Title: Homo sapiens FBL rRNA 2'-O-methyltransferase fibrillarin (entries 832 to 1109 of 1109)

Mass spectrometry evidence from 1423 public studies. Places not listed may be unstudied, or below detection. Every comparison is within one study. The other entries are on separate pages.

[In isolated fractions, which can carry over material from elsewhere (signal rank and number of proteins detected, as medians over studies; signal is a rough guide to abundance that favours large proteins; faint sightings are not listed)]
• IMR-90 cells, insoluble fraction [rank 260 of 7300 (1 study)]
• Huh7 cells, nucleus [rank 200 of 4200 (1 study)]
• MIA PaCa-2 cells, membranes [rank 150 of 2300 (1 study)]
• fibroblasts, nucleus (Homo sapiens with Murine respirovirus) [rank 260 of 6600 (1 study)]
• fibroblasts, nucleus [rank 270 of 6600 (1 study)]
• myeloma plasma cells, cell surface [rank 150 of 2000 (1 study)]
• MM.1S cells, cell surface [rank 180 of 2900 (1 study)]
• BV-173 cells, cell surface [rank 170 of 2500 (1 study)]
• KOPN-8 cells, cell surface [rank 160 of 2100 (1 study)]
• NGP cells, plasma membrane [rank 280 of 5500 (1 study)]
• U2OS cells, nucleus [rank 190 of 2300 (2 studies, 180 to 200)]
• HL-60 cells, nucleus [rank 160 of 1600 (2 studies, 140 to 190)]
• CD138+ myeloma plasma cells, cell surface [rank 100 of 510 (1 study)]
• glioblastoma cells, mitochondria-associated membranes [rank 380 of 7500 (1 study)]
• BLaER1 cells, chromatin [rank 310 of 4800 (1 study)]
• REH cells, cell surface [rank 220 of 2300 (1 study)]
• breast cancer bone metastatic cells, Dact1 condensates [rank 150 of 1100 (1 study)]
• U2OS cells, microtubule-enriched residue [rank 250 of 2800 (1 study)]
• SEM cells, cell surface [rank 240 of 2400 (1 study)]
• U2OS cells, SDS-insoluble fraction [rank 160 of 1000 (1 study)]
• HEK293T cells, polyG inclusions [rank 120 of 520 (1 study)]
• SUP-B15 cells, cell surface [rank 270 of 2300 (1 study)]
• RPE1 cells, DNA-protein cross-links [rank 270 of 2200 (1 study)]
• HEK293 cells, nucleoplasm [rank 350 of 3700 (2 studies, 82 to 610)]
• kidney organoids, cellular fraction [rank 370 of 4100 (1 study)]
• NCCIT cells, membranes [rank 340 of 3400 (1 study)]
• Huh7 cells, polysomes (Homo sapiens with Poliovirus) [rank 190 of 990 (1 study)]
• DOK cells, migrasomes [rank 280 of 2300 (1 study)]
• pancreatic cancer cell lines, nucleus [rank 320 of 2800 (1 study)]
• TOM-1 cells, cell surface [rank 300 of 2300 (1 study)]
• Huh7 cells, polysomes (Homo sapiens with Zika virus) [rank 190 of 960 (1 study)]
• KU812 cells, RNA-binding proteome [rank 230 of 1400 (1 study)]
• 16HBE14o- cells, microvesicles [rank 390 of 3800 (1 study)]
• liver, RIPA-insoluble fraction [rank 250 of 1600 (1 study)]
• HEK293 cells, polysome fractions 11-20 [rank 300 of 2300 (1 study)]
• A549 cells, nucleus [rank 260 of 1500 (1 study)]
• iPSC-derived cortical neurons, insoluble fraction [rank 380 of 3200 (1 study)]
• SK-BR-3 cells, membranes [rank 330 of 2500 (1 study)]
• rhabdomyosarcoma cells, membranes [rank 450 of 4500 (1 study)]
• virions (Zaire ebolavirus with Homo sapiens) [rank 390 of 3300 (1 study)]
• Huh7 cells, polysomes (Homo sapiens with Dengue virus) [rank 200 of 880 (1 study)]
• HEK293 cells, cytosol [rank 330 of 2200 (2 studies, 220 to 440)]
• AGS cells, extracellular vesicles (Homo sapiens with Helicobacter pylori) [rank 280 of 1600 (1 study)]
• Huh7 cells, polysomes [rank 220 of 990 (1 study)]
• SH-SY5Y cells, cell surface [rank 340 of 2300 (1 study)]
• KE-37 cells, centrosomes [rank 400 of 3000 (1 study)]
• keratinocytes, integrin adhesion complexes [rank 280 of 1500 (1 study)]
• metastatic melanoma tissue, extracellular vesicles [rank 570 of 6000 (1 study)]
• RPE-1 cells, cell-derived extracellular matrix [rank 260 of 1200 (1 study)]
• SH-SY5Y cells, extracellular neuromelanin-like granules [rank 320 of 1900 (1 study)]
• HCT116 cells, cytoplasm [rank 440 of 3200 (1 study)]
• HEK293 cells, polysome fractions 9-10 [rank 410 of 2900 (1 study)]
• AGS cells, extracellular vesicles [rank 290 of 1400 (1 study)]
• MDS-L cells, nucleus [rank 380 of 2400 (1 study)]
• MDA-MB-231 cells, extracellular vesicles [rank 360 of 2000 (1 study)]
• PC-3 cells, extracellular vesicles [rank 480 of 3600 (1 study)]
• Caco-2 cells, membranes [rank 420 of 2600 (1 study)]
• frontal cortex, sarkosyl-insoluble fraction [rank 380 of 2100 (1 study)]
• HEK293T cells, FUS droplets [rank 420 of 2400 (1 study)]
• OMM2.5 cells, extracellular vesicles [rank 360 of 1600 (1 study)]
• fetal cortex cerebroids, soluble ECM fraction [rank 480 of 2800 (1 study)]
• K562 cells, extracellular vesicles [rank 400 of 1700 (2 studies, 270 to 520)]
• cerebral cortex, sarkosyl-insoluble fraction [rank 410 of 1800 (1 study)]
• trophectoderm stem cells, nanovesicles [rank 440 of 2100 (1 study)]
• HEK293 cells, mitochondria [rank 830 of 6900 (3 studies, 160 to 1800)]
• HEK293F cells, sucrose cushion pellet [rank 460 of 2000 (1 study)]
• kidney tubulointerstitium, extracellular matrix-enriched fraction [rank 420 of 1500 (1 study)]
• COLO 205 cells, extracellular vesicles [rank 490 of 2100 (1 study)]
• HCT116 cells, membranes [rank 600 of 3100 (2 studies, 120 to 1100)]
• stomach, ultrafiltrate below 10 kDa [rank 460 of 1700 (1 study)]
• Caco-2 cells, culture medium [rank 530 of 2000 (1 study)]
• angular gyrus, sarkosyl-insoluble fraction [rank 1100 of 7500 (1 study)]
• pancreatic cancer cell lines, cell surface [rank 760 of 3600 (1 study)]
• KM12L4a cells, culture medium [rank 670 of 2700 (1 study)]
• SK-N-BE(2)-C cells, plasma membrane [rank 920 of 4900 (1 study)]
• engineered vascular tissue, soluble extract [rank 1200 of 8100 (1 study)]
• vascular smooth muscle cells, extracellular vesicles [rank 840 of 3900 (1 study)]
• LNCaP cells, extracellular vesicles [rank 840 of 3800 (1 study)]
• HEK293T cells, mitochondria [rank 700 of 2700 (1 study)]
• SK-N-AS cells, plasma membrane [rank 900 of 4400 (1 study)]
• brain microvascular endothelial cells, extracellular vesicles [rank 730 of 2900 (1 study)]
• A549 cells, early endosomes (Homo sapiens with Influenza A virus) [rank 1200 of 7400 (1 study)]
• T128 cells, cell surface [rank 730 of 2800 (1 study)]
• PANC-1 cells, extracellular vesicles [rank 710 of 2500 (1 study)]
• HCT116 cells, mitochondria [rank 780 of 2700 (1 study)]
• IMR-5 cells, plasma membrane [rank 1000 of 4500 (1 study)]
• fetal cortex cerebroids, cellular CHAPS-soluble fraction [rank 800 of 2700 (1 study)]
• liver, low-speed pellet [rank 950 of 3600 (1 study)]
• Jurkat cells, extracellular vesicles [rank 970 of 3600 (1 study)]
• LAPC-4 cells, extracellular vesicles [rank 1200 of 5600 (1 study)]
• BEAS-2B cells, nucleus [rank 990 of 3600 (1 study)]
• cerebral cortex, microvessels [rank 1300 of 6100 (1 study)]
• SH-SY5Y cells, plasma membrane [rank 1200 of 4600 (1 study)]
• neuroblastoma xenograft, plasma membrane [rank 1200 of 4300 (1 study)]
• 16HBE14o- cells, microvesicles (Homo sapiens with Mycobacteroides abscessus) [rank 1300 of 4500 (1 study)]
• A549 cells, late endosomes (Homo sapiens with Influenza A virus) [rank 1800 of 7200 (1 study)]
• HEK293F cells, cytoplasm [rank 1600 of 5700 (1 study)]
• foreskin fibroblasts, cytoplasm [rank 1600 of 5900 (1 study)]
• fibroblasts, organelles [rank 1900 of 6700 (1 study)]

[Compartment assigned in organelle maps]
• nucleus [U2OS cells, NCI-H1568 cells, NCI-H1975 cells, NCI-H2009 cells, NCI-H727 cells, Flp-In 293 cells, liver, HEK293 cells, SGBS adipocytes, SGBS preadipocytes, iNeurons, HCT116 cells, CFBE41o- cells]

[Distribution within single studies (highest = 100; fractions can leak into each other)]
• HCC1599 cells 100, HCC2157 cells 72, HCC1937 cells 64, BT-549 cells 63, down to SUM185PE cells 55
• induced pluripotent stem cells 100, neural progenitor cells 66, cortical neurons 25
• RS4;11 cells cell surface 100, BEL-1 cells cell surface 75, EBV B lymphoblastoid cells cell surface 72, KOPN-8 cells cell surface 57, down to TOM-1 cells cell surface 31
• HL-60 cells 100, SD-1 cells 88, Kasumi-1 cells 83, PLB-985 cells 82, down to Mono-Mac-6 cells 37
• KYSE-270 cells 100, SU.86.86 cells 98, COR-L24 cells 45, TT cells 32
• 2102Ep cells 100, embryonic stem cells 85, foreskin fibroblasts 44
• induced pluripotent stem cells 100, iPSC-derived endothelial cells 33, HUVEC 29
• fractions of trophectoderm stem cells: nanovesicles 100, whole 92
• stromal vascular fraction 100, white adipose tissue 39, adipocytes 25
• HCT116 cells 100, HEK293T cells 87, U2OS cells 65, RPE1 cells 46
• HepG2 cells 100, HuH-1 cells 96, HLE cells 79, HLF cells 78, down to SNU-387 cells 40
• HPAC cells 100, Panc 10.05 cells 91, PANC-1 cells 80, MIA PaCa-2 cells 60, down to SW1990 cells 44
• PANC-1 cells 100, PANC-1 and stellate cell co-culture 91
• PANC-1 cells 100, PANC-1 and stellate cell co-culture 97
• NIH:OVCAR-3 cells 100, IGROV1 cells 78, OVSAHO cells 72, ES-2 cells 64, down to SK-OV-3 cells 40
• gastric tumor tissue immune cells 100, gastric tumor tissue 71, gastric tumor stroma 35
• fractions of neural stem cells: nucleus 100, whole 28, cytosol 28
• MCF10A cells 100, BT-549 cells 73, MDA-MB-231 cells 39
• fractions of HEK293T cells: microsomes 100, whole 35, REEP5-positive ER membrane vesicles 24
• fractions of MDA-MB-231 cells: small extracellular vesicles 100, blebbisomes 61, motile vesicles 34, large extracellular vesicles 34

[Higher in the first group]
• ITM2B knockdown vs control [migrasomes purified from human 786-O renal carcinoma cells]: 1.6-fold (n=3)
• vemurafenib (24 h) vs untreated [human A375 melanoma cells]: 1.6-fold (n=3)
• CHIR99021 vs untreated [concentrated conditioned medium of human bone marrow-derived multipotent stromal cells cultured in serum-free medium]: 2.3-fold (n=4)
• 50 µM morphine (24 h) vs untreated [extracellular vesicles released by primary human brain microvascular endothelial cells grown in culture]: 2.1-fold (n=3)
• triple-negative breast tumor vs matched adjacent non-tumor tissue [surgically resected breast tissue from patients with triple-negative breast cancer]: 1.9-fold (n=9)
• development group (neonates and infants) vs children and adults [brain microvessels isolated from post-mortem human cortex]: 1.5-fold (n=10)
• colon tumour vs non-tumour mucosa [extracellular vesicles isolated from the interstitium of human colon tissue]: 2.5-fold (n=10)
• primary colorectal cancer tumour vs normal colon tissue [formalin-fixed paraffin-embedded tissue from colorectal cancer patients]: 1.7-fold (n=16)
• colorectal adenocarcinoma vs matched benign colonic mucosa [colorectal adenocarcinoma tissue of colorectal cancer patients vs colonic mucosa of colorectal cancer patients]: 1.9-fold (n=15)
• STIL vs FOXJ1-negative epithelium [laser-microdissected epithelial cells from human fallopian tube lesions and high-grade serous carcinoma]: 1.6-fold (n=8)
• invasive carcinoma vs FOXJ1-negative epithelium [laser-microdissected epithelial cells from human fallopian tube lesions and high-grade serous carcinoma]: 1.8-fold (n=6)
• AAV5 triple transfection (72 h) vs mock transfection [human FreeStyle 293-F (HEK293) suspension cells]: 1.6-fold (n=3)
• MRPS31 knockout vs wild type [human HEK293 cells]: 1.8-fold (n=4)
• GTPBP8 knockout vs wild type [mitochondria isolated from human HEK293 cells]: 1.6-fold (n=3)
• hypoxia (1% O2, 1 week) vs normoxia (21% O2) [human HEK293 wild-type cells]: 1.5-fold (n=3)
• HNF4A DNA-binding domain deletion vs wild type, at day 16 [immature hepatocytes (day 16 of differentiation) derived from human embryonic stem cells]: 1.7-fold (n=4)
• narciclasine (24 h) vs DMSO [human HMC3 microglial cells]: 1.7-fold (n=3)
• 50 µM mitragynine (24 h) vs DMSO vehicle [human HT-29 colorectal adenocarcinoma cells]: 1.8-fold (n=5)
• poliovirus (3 h) vs mock [polysomes isolated from human Huh7 cells]: 2-fold (n=3)
• poliovirus (4 h) vs mock [polysomes isolated from human Huh7 cells]: 2.5-fold (n=3)
• Zika virus infection vs mock, in empty-vector control cells [human Huh7.5 hepatoma cells transduced with lentivirus]: 1.8-fold (n=4)
• iPSC 201B7 vs parental dermal fibroblasts [human induced pluripotent stem cells 201B7 vs human dermal fibroblasts HDF1388 in culture]: 1.6-fold (n=3)
• JC polyomavirus infection (day 21) vs mock infection [small extracellular vesicles from the supernatant of human iPSC-derived astrocytes]: 5.7-fold (n=4)
• JC polyomavirus infection (day 28) vs mock infection [small extracellular vesicles from the supernatant of human iPSC-derived astrocytes]: 4.8-fold (n=4)
• day 7 of differentiation vs day 0 iPSCs [human Ff-I01 iPSCs differentiated into hepatocyte-like cells in 2D culture]: 1.5-fold (n=3)
• day 9 of differentiation vs day 0 iPSCs [human Ff-I01 iPSCs differentiated into hepatocyte-like cells in 2D culture]: 1.4-fold (n=3)
• basal-out suspension culture vs Matrigel culture, both in differentiation medium for 6 days [human jejunal enteroids derived from adult stem cells]: 1.5-fold (n=4)
• hepatocellular carcinoma tumor vs adjacent non-tumor tissue [liver tissue from patients with hepatocellular carcinoma]: 1.7-fold (n=124)
• hepatocellular carcinoma tumor vs adjacent non-tumorous liver [immune cell-depleted cell pellets (tumor, hepatocyte and stromal cells) from liver tissue of patients with hepatocellular carcinoma]: 1.9-fold (n=29)
• compound T (48 h) vs DMSO [human LNCaP cells]: 1.5-fold (n=3)
• fibrotic uninvolved airways vs non-fibrotic control airways [airway cells laser-microdissected from human lung tissue sections]: 3-fold (n=6)
• tamoxifen-resistant (TAMR) vs parental, both serum-starved and unstimulated [human MCF7 breast cancer cells]: 1.6-fold (n=3)
• Plasmax vs DMEM culture medium [human MDA-MB-231BR breast cancer cells]: quantified only in Plasmax (n=3)
• cisplatin-induced drug-resistant cells vs parental [single human PC3 prostate cancer cells]: 1.9-fold (n=72)
• day 18 vs day 0 of neuronal induction, 3D culture [human ReNcell neural stem cells differentiated into neurons]: 1.5-fold (n=2)
• TNF plus Smac mimetic (7 h) vs untreated [culture supernatant of human U937 cells]: 6-fold (n=4)
• TNF plus Smac mimetic plus IDN-6556 (7 h) vs untreated [culture supernatant of human U937 cells]: 10-fold (n=4)
• fibroid vs myometrium [uterine fibroid tissue from women undergoing surgery vs uterine myometrium tissue from women undergoing surgery for uterine fibroids]: 1.3-fold (n=39)

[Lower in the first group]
• 22Rv1 prostate cancer cells vs benign RWPE-1 cells, both in MEM [human 22Rv1 prostate cancer cells vs human RWPE-1 benign prostate epithelial cells]: 2.1-fold (n=3)
• A922500 (DGAT1 inhibitor, 72 h) vs untreated [human A375 melanoma cells]: 1.6-fold (n=3)
• EBV infection (7 days) vs uninfected [primary B cells isolated from human peripheral blood and cultured]: 1.3-fold (n=3)
• EBV infection (14 days) vs uninfected [primary B cells isolated from human peripheral blood and cultured]: 1.5-fold (n=3)
• EBV infection (28 days) vs uninfected [primary B cells isolated from human peripheral blood and cultured]: 1.7-fold (n=3)
• 24 h after induction vs uninduced, both DMSO vehicle [chromatin fraction of human BLaER1 cells]: 2.2-fold (n=3)
• TWS119 (7 µmol/L) vs DMSO [chronically stimulated human primary CD8+ T cells expanded in culture]: 2.7-fold (n=3)
• day 43 vs day 0 of differentiation [human cerebral organoids derived from stem cells]: 1.5-fold (n=4)
• day 70 vs day 0 of differentiation [human cerebral organoids derived from stem cells]: 1.8-fold (n=4)
• day 120 vs day 0 of differentiation [human cerebral organoids derived from stem cells]: 1.8-fold (n=4)
• neurons vs neural progenitor cells [cortical neurons differentiated from human induced pluripotent stem cells vs neural progenitor cells differentiated from human induced pluripotent stem cells]: 2.2-fold (n=6)
• cortical organoids (BrainPhys medium) vs undifferentiated iPSCs [10-week cortical organoids differentiated from human induced pluripotent stem cells vs human induced pluripotent stem cells (UCLiOO017-A-1 line)]: 1.6-fold (n=3)
• FBL knockdown vs scrambled control, 48 h [cultured human cells]: 2.5-fold (n=3)
• FBL knockdown vs scrambled control, 96 h [cultured human cells]: 2.4-fold (n=3)
• STM METTL3 inhibitor vs DMSO [cultured human cells]: 1.4-fold (n=4)
• UVA irradiation (7 days) vs unirradiated [primary normal human epidermal keratinocytes (NHEK) expanded in culture]: quantified only in control 7 d (n=3)
• gefitinib-resistant HCC827/GR vs parental HCC827 [human HCC827 lung adenocarcinoma cells]: 2.1-fold (n=3)
• Httex1 72Q-GFP vs GFP alone [urea-soluble insoluble fraction of human HEK293 cells transfected with huntingtin exon 1 constructs]: 1.7-fold (n=3)
• chronic heat stress 39 °C for 4 days vs 37 °C, Hsp90β knockout [human HEK293T cells]: 1.6-fold (n=3)
• TSPAN2 overexpression vs CD63 overexpression [extracellular vesicles from human HEK-293T cells]: 2-fold (n=3)
• MARCHF6 knockout vs non-targeting control [human HEK293T cells]: 1.5-fold (n=3)
• 14 days on 2D polystyrene vs day 0 [CD34-positive hematopoietic stem cells from mobilized peripheral blood of healthy donors, expanded in vitro]: 1.7-fold (n=4)
• 14 days on 3D PDMS scaffolds vs day 0 [CD34-positive hematopoietic stem cells from mobilized peripheral blood of healthy donors, expanded in vitro]: 1.6-fold (n=4)
• day 12 of hepatogenic differentiation vs day 0 undifferentiated [human induced pluripotent stem cells undergoing hepatogenic differentiation]: 2.2-fold (n=4)
• day 12 of HC3X differentiation vs day 0 undifferentiated [human induced pluripotent stem cells undergoing hepatogenic differentiation]: 3.7-fold (n=4)
• day 20 of HC3X differentiation vs day 0 undifferentiated [human induced pluripotent stem cells undergoing hepatogenic differentiation]: 3.3-fold (n=4)
• SARS-CoV infection (24 h) vs mock [human Huh7 hepatoma cells]: 1.8-fold (n=3)
• SARS-CoV infection (48 h) vs mock [human Huh7 hepatoma cells]: 1.8-fold (n=3)
• induced hepatocytes vs iPSCs, both control [induced hepatocytes differentiated from human iPSCs in culture vs human induced pluripotent stem cells]: 1.6-fold (n=5)
• Ngn2-induced neurons (18 days) vs hiPSCs [human hiPSC-derived Ngn2-induced neurons vs human hiPSCs]: 2-fold (n=2)
• day 1 vs day 0 of neuronal differentiation [H9 human embryonic stem cells differentiating into induced neurons by NGN2 induction]: 2.7-fold (n=2)
• day 2 vs day 0 of neuronal differentiation [H9 human embryonic stem cells differentiating into induced neurons by NGN2 induction]: 3.7-fold (n=2)
• day 4 vs day 0 of neuronal differentiation [H9 human embryonic stem cells differentiating into induced neurons by NGN2 induction]: 5.4-fold (n=2)
• day 6 vs day 0 of neuronal differentiation [H9 human embryonic stem cells differentiating into induced neurons by NGN2 induction]: 5.7-fold (n=2); this study has 3 more such comparisons
• day 60 vs day 5 of maturation, cTnC D65A mutant [human iPSC-derived cardiomyocytes]: 5.8-fold (n=3)
• iPSC-derived endothelial cells (day 21) vs undifferentiated iPSCs [human iPSC-derived endothelial cells vs human induced pluripotent stem cells]: 2.3-fold (n=3)
• day 17 of differentiation vs day 0 [human induced pluripotent stem cells differentiated into keratinocytes in culture]: 1.9-fold (n=5)
• day 10 of neuronal differentiation vs undifferentiated iPSCs [human KOLF2.1J iPSCs differentiated into neurons in culture]: 1.8-fold (n=5)
• day 14 of neuronal differentiation vs undifferentiated iPSCs [human KOLF2.1J iPSCs differentiated into neurons in culture]: 2.2-fold (n=5)
• day 21 of neuronal differentiation vs undifferentiated iPSCs [human KOLF2.1J iPSCs differentiated into neurons in culture]: 2.3-fold (n=5)
• day 28 of neuronal differentiation vs undifferentiated iPSCs [human KOLF2.1J iPSCs differentiated into neurons in culture]: 2.7-fold (n=5)
• MYLIP knockdown vs non-targeting control [lysosomes isolated by Lyso-IP from human K562 CRISPRi cells (total lysosomal extract)]: 1.8-fold (n=3)
• ATP6V1E1 knockdown vs non-targeting control [lysosomes isolated by Lyso-IP from human K562 CRISPRi cells (total lysosomal extract)]: 2.1-fold (n=3)
• RUNX1 depletion vs control [RNA-crosslinked protein interphase (OOPS) from human KU812 cells]: 1.4-fold (n=3)
• day 15 of differentiation vs day 0, wild type [human LUHMES cells differentiated towards neurons in culture]: 2.4-fold (n=3)
• CL1-5 cell line vs CL1-0 cell line [membrane proteins from human lung adenocarcinoma cell lines]: 1.6-fold (n=3)
• M1 macrophages vs monocytes [monocyte-derived myeloid cells from healthy human blood donors vs monocytes from healthy human blood donors]: 1.8-fold (n=3)
• M2 macrophages vs monocytes [monocyte-derived myeloid cells from healthy human blood donors vs monocytes from healthy human blood donors]: 2.1-fold (n=3)
• TGF-β1 (10 days) vs untreated [human MCF10A cells]: 1.3-fold (n=2)
• palbociclib (7 days) vs DMSO, in serum-containing medium [human MDA-MB-231 breast cancer cells]: 1.7-fold (n=2)
• palbociclib (7 days) vs DMSO, serum-free medium for the last 24 h [human MDA-MB-231 breast cancer cells]: 1.4-fold (n=3)
• FBL siRNA vs control siRNA (72 h) [human MDA-MB-231 breast cancer cells]: 2-fold (n=5)
• MDA-MB-231 triple-negative breast cancer cells vs non-tumorigenic MCF-10A cells [human MDA-MB-231 breast cancer cells vs human MCF-10A breast epithelial cells]: 2.6-fold (n=9)
• radioresistant vs parental (radiosensitive) [human MDA-MB-231 triple-negative breast cancer cells]: 2.1-fold (n=3)
• formalin-fixed paraffin-embedded vs fresh frozen preservation [WHO grade I meningioma tumour tissue from patients]: 1.6-fold (n=8)
• IGF1 supplementation vs none, day 5 of differentiation [primary human myotubes differentiated in culture from skeletal muscle myoblasts in serum-free medium]: 1.5-fold (n=4)
• IGF1 supplementation vs none, day 7 of differentiation [primary human myotubes differentiated in culture from skeletal muscle myoblasts in serum-free medium]: 1.5-fold (n=4)
• neural progenitor cells vs pluripotent stem cells [neural progenitor cells differentiated from human induced pluripotent stem cells vs human induced pluripotent stem cells]: 1.5-fold (n=6)
• 3D neurosphere culture vs 2D monolayer culture [iPSC-derived neural stem cells from human donors]: 1.3-fold (n=5)
• day 21 neural stem cells vs day 0 iPSCs [3D neural stem cell spheroids derived from human SBAD2 iPSCs by neural induction vs human SBAD2 induced pluripotent stem cells]: 1.7-fold (n=5)
• 5 uM brequinar (24 h) vs DMSO [human PaTu-8902 pancreatic cancer cells]: 1.8-fold (n=3)
• PC3 prostate cancer cells vs benign RWPE-1 cells, both in MEM [human PC3 prostate cancer cells vs human RWPE-1 benign prostate epithelial cells]: 2-fold (n=3)
• day 8 vs day 0 of neuronal induction, 2D culture [human ReNcell neural stem cells differentiated into neurons]: 1.4-fold (n=2)
• day 18 vs day 0 of neuronal induction, 2D culture [human ReNcell neural stem cells differentiated into neurons]: 1.4-fold (n=2)
• palbociclib alone (enlarged) vs palbociclib plus Torin1 for 6 days [human RPE1 cells arrested in G1 with palbociclib]: 1.6-fold (n=3)
• 6 h recovery vs no recovery after 1.75 mM formaldehyde, wild type [DNA-cross-linked proteins purified (PxP) from human RPE1 cells]: 2.9-fold (n=3)
• 6 h recovery vs no recovery after 1.75 mM formaldehyde, CSB knockout [DNA-cross-linked proteins purified (PxP) from human RPE1 cells]: 3.3-fold (n=3)
• retinoic acid in 3% FBS for 6 days vs undifferentiated [human SH-SY5Y neuroblastoma cells]: 1.6-fold (n=3)
• retinoic acid then retinoic acid plus TPA in 3% FBS for 6 days vs undifferentiated [human SH-SY5Y neuroblastoma cells]: 1.7-fold (n=3)
• postoperative leakage vs no leakage, day 3 after surgery [postoperative abdominal drain fluid from patients after pancreatic surgery]: 1.9-fold (n=14)

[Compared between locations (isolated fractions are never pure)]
• embryonal carcinoma cells vs foreskin fibroblasts [Homo sapiens]: 2.5-fold higher (n=3)
• late vs early endosomes, infected without amphotericin B [Homo sapiens A549 cells]: 1.7-fold lower (n=3)
• primary adipocytes vs stromal vascular fraction [Homo sapiens]: 4-fold lower (n=7)
• immune-enriched vs tumor-enriched cellular neighborhood [archival FFPE triple-negative breast cancer tissue, laser-microdissected cellular neighborhoods]: 1.8-fold lower (n=4)
• nucleus vs cytosol, resting cells [Homo sapiens CD4+ T cells]: 8.8-fold higher (n=3)
• isolated cerebral vessels vs bulk cortical tissue [cortical brain tissue of healthy adult humans]: 7.8-fold higher (n=4)
• nucleus vs cytoplasm in mock-infected cells [Homo sapiens cultured cells]: 37-fold higher (n=4)
• supermeres vs extracellular vesicle pellet, 2D culture [conditioned medium of human DiFi colorectal cancer cells]: quantified only in EV pellet 2D (n=3)
• embryonic stem cells vs foreskin fibroblasts [Homo sapiens]: 2-fold higher (n=3)
• FOXJ1-positive vs FOXJ1-negative epithelium [laser-microdissected epithelial cells from human fallopian tube lesions and high-grade serous carcinoma]: 2.2-fold lower (n=25)
• fibroblasts vs embryonic stem cells [Homo sapiens]: 1.6-fold lower (n=3)
• fibroblasts vs iPSCs [Homo sapiens]: 1.4-fold lower (n=3)
• foreskin fibroblasts vs H9 embryonic stem cells [Homo sapiens]: 1.4-fold lower (n=3)
• foreskin fibroblasts vs HS980 embryonic stem cells [Homo sapiens]: 1.5-fold lower (n=3)
• nuclear vs cytoplasmic fraction, mock-infected [Homo sapiens foreskin fibroblasts]: 53-fold higher (n=3)
• red HAVOC partition vs bulk section [FFPE IDH-wild-type glioblastoma tissue sections]: 1.6-fold higher (n=3)
• yellow vs red HAVOC partition [FFPE IDH-wild-type glioblastoma tissue sections]: 1.6-fold lower (n=3)
• nuclear fraction vs cytoplasmic fraction [Homo sapiens HEK293F cells]: 22-fold higher (n=4)
• microsomes vs cell lysate [human HEK293T cells expressing cleavable epitope-tagged REEP5]: 2.8-fold higher (n=3)
• microsomes vs cell lysate [human HEK293T cells expressing cleavable epitope-tagged SEC61b]: 2.3-fold higher (n=3)
• HepG2 cells vs PH5CH hepatocytes [Homo sapiens]: 1.9-fold higher (n=3)
• HLE cells vs PH5CH hepatocytes [Homo sapiens]: 1.6-fold higher (n=3)
• HUVECs vs iPSCs [Homo sapiens]: 2.9-fold lower (n=3)
• neurites vs somata, wild-type ZNF804A [Homo sapiens iPSC-derived cortical neurons]: 2.1-fold lower (n=5)
• KURAMOCHI vs NIHOVCAR3 cells [Homo sapiens]: 1.9-fold lower (n=6)
• MoVes vs small EVs [extracellular vesicles from human MDA-MB-231 breast cancer cells]: 2.8-fold lower (n=3)
• monocytes vs CD8+ T cells [Homo sapiens]: 3.6-fold lower (n=4)
• nucleus vs whole cell input [human neural stem cells]: 3.5-fold higher (n=4)
• nucleus vs cytosol [human neural stem cells]: 3.6-fold higher (n=4)
• islets vs exocrine tissue, non-pregnant [Homo sapiens]: 1.8-fold lower (n=6)
• stroma vs tumor epithelium [Homo sapiens]: 4.2-fold lower (n=15)
• PC3 vs 22RV1 cells, both vehicle controls in full medium [Homo sapiens]: 2-fold higher (n=2)
• small extracellular vesicles vs cell lysate [human SW480 colorectal cancer cells]: quantified only in SW480 lysate (n=3)
• small membrane-bound remnants vs cell lysate [human SW480 colorectal cancer cells]: 15-fold lower (n=3)
• small membrane-bound remnants vs cell lysate [human SW620 colorectal cancer cells]: 31-fold lower (n=3)
• whole adipose tissue vs stromal vascular fraction [Homo sapiens]: 2.4-fold lower (n=7)

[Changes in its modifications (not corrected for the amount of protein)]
• K109 acetylation (P22087): HDAC3 knockout with catalytically inactive HDAC3 vs wild type [human HAP1 cells]: 1.6-fold higher (n=3)
• K131 acetylation (P22087): HDAC3 knockout with catalytically inactive HDAC3 vs wild type [human HAP1 cells]: 1.4-fold higher (n=3)
• S124 phosphorylation (P22087): osimertinib-resistant AZR4 vs sensitive parental, both treated with 50 nM osimertinib for 1 h [human H1975 lung adenocarcinoma cells]: 2.5-fold lower (n=3)
• S124 phosphorylation (P22087): monkeypox virus infection (12 h) vs mock [human foreskin fibroblast HFF-1 cells]: 2.2-fold higher (n=5)
• S124 phosphorylation (P22087): activation for 6 h vs unstimulated [human Jurkat T cells]: 2.9-fold higher (n=3)
• S124 phosphorylation (P22087): activation for 18 h vs unstimulated [human Jurkat T cells]: 3-fold higher (n=3)
• S124 phosphorylation (P22087): 18 nM carfilzomib (24 h) vs DMSO [human MM.1S multiple myeloma cells]: 5.3-fold higher (n=3)
• S124 phosphorylation (P22087): cisplatin for 24 h vs untreated, V5 control cells [human OVCAR5 ovarian cancer cells]: 3.3-fold lower (n=4)
• S124 phosphorylation (P22087): cisplatin for 24 h vs untreated, V5-CT45 cells [human OVCAR5 ovarian cancer cells]: 3.3-fold lower (n=4)
• S124 phosphorylation (P22087): USP7 inhibitor (2 h) vs untreated [human retinal pigment epithelial cells]: 2-fold higher (n=3)
• S124 phosphorylation (P22087): USP7 inhibitor (4 h) vs untreated [human retinal pigment epithelial cells]: 2.5-fold higher (n=2)
• S124 phosphorylation (P22087): LB-100 (4 µM, 12 h) vs untreated [human SW-480 colorectal adenocarcinoma cells]: 1.5-fold higher (n=4)
• S126 phosphorylation (P22087): MRTX1257 (24 h) vs DMSO [human NCI-H358 lung cancer cells]: 1.6-fold lower (n=4)